LIP2 – Octanoyltransferase LIP2, mitochondrial in Arabidopsis thaliana

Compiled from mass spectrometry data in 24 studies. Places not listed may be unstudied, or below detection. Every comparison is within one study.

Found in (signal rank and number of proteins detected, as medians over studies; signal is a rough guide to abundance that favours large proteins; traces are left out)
* rosette — rank 1200 of 3800 (3 studies, 960 to 2700)
* shoot — rank 1800 of 4800 (2 studies, 1500 to 2000)
* leaf — rank 1400 of 3000 (5 studies, 1000 to 2000)
* seedling — rank 2400 of 5000 (9 studies, middle half 2300 to 2700)
* whole plant — rank 2600 of 5600 (4 studies, 2500 to 3100)
* seed — rank 3800 of 7800 (1 study)

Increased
* seeds of Arabidopsis thaliana accession Col-0; imbibed (48 h) vs after-ripened seeds, monosomal fraction: 4-fold (n=3)

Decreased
* seeds of Arabidopsis thaliana accession Cvi-0 vs seeds of Arabidopsis thaliana accession Col-0; Cvi-0 vs Col-0, imbibed seeds, monosomal fraction: 6.8-fold (n=3)
* seeds of Arabidopsis thaliana accession Cvi-0 vs seeds of Arabidopsis thaliana accession Col-0; Cvi-0 vs Col-0, imbibed seeds, polysomal fraction: 5.8-fold (n=3)
* whole seedlings of Arabidopsis thaliana Col-0 grown 3 days in the dark; 24 h white light vs 0 h (etiolated): 2.3-fold (n=3)
* shoots of 14-day-old Arabidopsis thaliana seedlings grown on MS Gelzan plates; proUBQ10::sfGFP-MfnG (OMY-producing) vs wild type: 1.6-fold (n=3)
* Arabidopsis thaliana Col-0 plants; nitrogen starvation vs control with nitrogen: 2.7-fold (n=4)
* Arabidopsis thaliana plants; nitrogen starvation vs control with nitrogen, in atg5 knockout: 2.2-fold (n=4)
* Arabidopsis thaliana plants; nitrogen starvation vs control with nitrogen, in atg7 knockout: 2.3-fold (n=4)
* Arabidopsis thaliana plants; nitrogen starvation vs control with nitrogen, in atg8 nine-gene mutant: 2.4-fold (n=4)

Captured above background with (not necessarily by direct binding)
* streptavidin pull-downs of mitochondria from Arabidopsis thaliana root cell cultures; MTF BirA mitochondrial pull-down vs wild-type control pull-down: 4.7-fold (n=3)
* mRACE affinity purifications from Arabidopsis thaliana root cultures; mRACE pull-down of MTF-labelled mitochondria vs wild-type negative control, root cultures: 12-fold (n=3)